Title: P0684C02.6-2 – Os01g0793500 protein in Oryza sativa

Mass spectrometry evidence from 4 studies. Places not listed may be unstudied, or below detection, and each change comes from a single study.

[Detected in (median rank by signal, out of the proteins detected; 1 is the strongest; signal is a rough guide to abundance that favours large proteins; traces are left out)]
  seedling — no. 2000 of 4200 (1 study)
  seed — no. 2500 of 6000 (1 study)
  leaf — no. 3100 of 7800 (3 studies, 2800 to 4600)